**Endogenous peptides in pooled human wound fluids from surgical drainages and skin-graft dressings**

Wound fluids from surgical drainages after mastectomy and from dressings after facial full-thickness skin grafting were pooled. The low-molecular-weight fraction passing a 30 kDa filter was analysed directly without trypsin digestion. The peptides it contains are natural breakdown products of proteolysis in the wound. Each peptide is assigned to the protein it came from, so a protein's rank reflects how many of its fragments were detected rather than how much intact protein was present.

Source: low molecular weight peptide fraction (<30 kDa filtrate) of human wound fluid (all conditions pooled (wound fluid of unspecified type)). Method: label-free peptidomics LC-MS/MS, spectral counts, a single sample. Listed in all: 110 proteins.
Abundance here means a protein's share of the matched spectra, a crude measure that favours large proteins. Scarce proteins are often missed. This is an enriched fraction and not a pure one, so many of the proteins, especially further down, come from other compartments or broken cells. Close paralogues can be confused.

| Gene | Protein id | Protein | Abundance (ppm) |
| --- | --- | --- | --- |
| HBA1 | P69905 | Hemoglobin subunit alpha | 200000 |
| FGA | P02671 | Fibrinogen alpha chain | 140000 |
| HBB | P68871 | Hemoglobin subunit beta | 120000 |
| ALB | P02768 | Albumin | 48000 |
| FGB | P02675 | Fibrinogen beta chain | 24000 |
| ITIH4 | Q14624 | Inter-alpha-trypsin inhibitor heavy chain H4 | 22000 |
| APOA1 | P02647 | Apolipoprotein A-I | 21000 |
| ACTB | P60709 | Actin, cytoplasmic 1 | 20000 |
| AHNAK | Q09666 | Neuroblast differentiation-associated protein AHNAK | 20000 |
| TMSB4X | P62328 | Thymosin beta-4 | 20000 |
| APOA4 | P06727 | Apolipoprotein A-IV | 19000 |
| COL1A2 | P08123 | Collagen alpha-2(I) chain | 12000 |
| VIM | P08670 | Vimentin | 12000 |
| C3 | P01024 | Complement C3 | 11000 |
| AHSG | P02765 | Alpha-2-HS-glycoprotein | 11000 |
| H4C1 | P62805 | Histone H4 | 8300 |
| CA1 | P00915 | Carbonic anhydrase 1 | 7300 |
| TF | P02787 | Serotransferrin | 7300 |
| HP | P00738 | Haptoglobin | 7000 |
| H1-4 | P10412 | Histone H1.4 | 7000 |
| FGG | P02679 | Fibrinogen gamma chain | 7000 |
| HSPA8 | P11142 | Heat shock cognate 71 kDa protein | 6300 |
| A2M | P01023 | Alpha-2-macroglobulin | 6000 |
| FLG | P20930 | Filaggrin | 6000 |
| ANXA2 | P07355 | Annexin A2 | 5700 |
| CFL1 | P23528 | Cofilin-1 | 5300 |
| EEF1A1 | P68104 | Elongation factor 1-alpha 1 | 5000 |
| SERPINA1 | P01009 | Alpha-1-antitrypsin | 5000 |
| TUBB | P07437 | Tubulin beta chain | 5000 |
| GAPDH | P04406 | Glyceraldehyde-3-phosphate dehydrogenase | 4700 |
| H2BC11 | P06899 | Histone H2B type 1-J | 4300 |
| TUBA1A | Q71U36 | Tubulin alpha-1A chain | 4000 |
| PGK1 | P00558 | Phosphoglycerate kinase 1 | 3700 |
| IGHM | P01871 | Immunoglobulin heavy constant mu | 3700 |
| ACTA2 | P62736 | Actin, aortic smooth muscle | 3700 |
| HSP90AB1 | P08238 | Heat shock protein HSP 90-beta | 3700 |
| IGHG3 | P01860 | Immunoglobulin heavy constant gamma 3 | 3300 |
| MYL3 | P08590 | Myosin light chain 3 | 3300 |
| DPYSL2 | Q16555 | Dihydropyrimidinase-related protein 2 | 3000 |
| F2 | P00734 | Prothrombin | 3000 |
| MYL1 | P05976 | Myosin light chain 1/3, skeletal muscle isoform | 3000 |
| APOA2 | P02652 | Apolipoprotein A-II | 3000 |
| YWHAZ | P63104 | 14-3-3 protein zeta/delta | 3000 |
| HMGN2 | P05204 | Non-histone chromosomal protein HMG-17 | 3000 |
| H2AC4 | P04908 | Histone H2A type 1-B/E | 3000 |
| ALDOA | P04075 | Fructose-bisphosphate aldolase A | 3000 |
| ENO3 | P13929 | Beta-enolase | 2700 |
| CAVIN1 | Q6NZI2 | Caveolae-associated protein 1 | 2700 |
| C4A | P0C0L4 | Complement C4-A | 2700 |
| CLU | P10909 | Clusterin | 2700 |
| TTR | P02766 | Transthyretin | 2300 |
| H1-5 | P16401 | Histone H1.5 | 2300 |
| CSRP1 | P21291 | Cysteine and glycine-rich protein 1 | 2300 |
| ALDH2 | P05091 | Aldehyde dehydrogenase, mitochondrial | 2300 |
| IGKC | P01834 | Immunoglobulin kappa constant | 2300 |
| PPIA | P62937 | Peptidyl-prolyl cis-trans isomerase A | 2300 |
| ATP5F1B | P06576 | ATP synthase F(1) complex subunit beta, mitochondrial | 2300 |
| APOC3 | P02656 | Apolipoprotein C-III | 2300 |
| KRT9 | P35527 | Keratin, type I cytoskeletal 9 | 2300 |
| CKM | P06732 | Creatine kinase M-type | 2300 |
| COL1A1 | P02452 | Collagen alpha-1(I) chain | 2300 |
| H3C1 | P68431 | Histone H3.1 | 2300 |
| MYL6 | P60660 | Myosin light polypeptide 6 | 2300 |
| TPM2 | P07951 | Tropomyosin beta chain | 2000 |
| LMNA | P02545 | Prelamin-A/C | 2000 |
| GSN | P06396 | Gelsolin | 2000 |
| H1-0 | P07305 | Histone H1.0 | 2000 |
| MYL11 | Q96A32 | Myosin regulatory light chain 11 | 1700 |
| P0DOX5 | P0DOX5 | Immunoglobulin gamma-1 heavy chain | 1700 |
| TMSB10 | P63313 | Thymosin beta-10 | 1700 |
| PRDX2 | P32119 | Peroxiredoxin-2 | 1700 |
| DCD | P81605 | Dermcidin | 1700 |
| MSN | P26038 | Moesin | 1700 |
| CAPZA1 | P52907 | F-actin-capping protein subunit alpha-1 | 1700 |
| TNNT3 | P45378 | Troponin T, fast skeletal muscle | 1700 |
| IGHA1 | P01876 | Immunoglobulin heavy constant alpha 1 | 1700 |
| PRDX6 | P30041 | Peroxiredoxin-6 | 1300 |
| CLIC5 | Q9NZA1 | Chloride intracellular channel protein 5 | 1300 |
| ATP5F1A | P25705 | ATP synthase F(1) complex subunit alpha, mitochondrial | 1300 |
| KNG1 | P01042 | Kininogen-1 | 1300 |
| SLC25A5 | P05141 | ADP/ATP translocase 2 | 1300 |
| ANXA5 | P08758 | Annexin A5 | 1300 |
| HSPA1A | P0DMV8 | Heat shock 70 kDa protein 1A | 1300 |
| TAGLN2 | P37802 | Transgelin-2 | 1300 |
| VCL | P18206 | Vinculin | 1300 |
| HPX | P02790 | Hemopexin | 1300 |
| APOC2 | P02655 | Apolipoprotein C-II | 1000 |
| SBSN | Q6UWP8 | Suprabasin | 1000 |
| RPS13 | P62277 | Small ribosomal subunit protein uS15 | 1000 |
| AHCY | P23526 | Adenosylhomocysteinase | 1000 |
| MB | P02144 | Myoglobin | 1000 |
| LDB3 | O75112 | LIM domain-binding protein 3 | 1000 |
| KRT8 | P05787 | Keratin, type II cytoskeletal 8 | 1000 |
| KRT1 | P04264 | Keratin, type II cytoskeletal 1 | 1000 |
| DES | P17661 | Desmin | 1000 |
| TUBB4B | P68371 | Tubulin beta-4B chain | 1000 |
| PEBP1 | P30086 | Phosphatidylethanolamine-binding protein 1 | 1000 |
| TNNI2 | P48788 | Troponin I, fast skeletal muscle | 1000 |
| SELENBP1 | Q13228 | Methanethiol oxidase | 1000 |
| SRGN | P10124 | Serglycin | 1000 |
| ANXA3 | P12429 | Annexin A3 | 1000 |
| GC | P02774 | Vitamin D-binding protein | 1000 |
| MDH2 | P40926 | Malate dehydrogenase, mitochondrial | 1000 |
| TKT | P29401 | Transketolase | 1000 |
| FLNA | P21333 | Filamin-A | 1000 |
| KRT14 | P02533 | Keratin, type I cytoskeletal 14 | 1000 |
| SERPINA3 | P01011 | Alpha-1-antichymotrypsin | 1000 |
| YWHAE | P62258 | 14-3-3 protein epsilon | 1000 |
| HBD | P02042 | Hemoglobin subunit delta | 1000 |
| RTN4 | Q9NQC3 | Reticulon-4 | 1000 |

Values are each protein's share of the total peptide spectral count, not amounts. Fragments of hemoglobin alpha and beta and of fibrinogen alpha chain lead the list, reflecting blood and clot degradation in the wound bed; hemoglobin-derived peptides include regions known to have antimicrobial activity. Plasma proteins such as albumin, apolipoproteins and inter-alpha-trypsin inhibitor H4 follow, together with skin-derived filaggrin, skeletal and cardiac-type myosin light chains and histones, which point to tissue damage and cell debris at the surgical site.